Putative glycosyltransferase (PA14_20700) in Pseudomonas aeruginosa

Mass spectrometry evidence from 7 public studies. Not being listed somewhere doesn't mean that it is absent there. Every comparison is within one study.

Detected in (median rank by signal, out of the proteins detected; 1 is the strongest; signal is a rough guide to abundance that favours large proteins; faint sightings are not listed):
- cultured cells [rank 850 of 2600 (6 studies, 95 to 1600)]

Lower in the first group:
- Pseudomonas aeruginosa UCBPP-PA14 cells in MOPS minimal medium; nutrient-replete growth vs 48 h nitrogen starvation: 2.4-fold (n=4)
- Pseudomonas aeruginosa PA14 liquid cultures; 3 h vs 1 h of growth: 2-fold (n=4)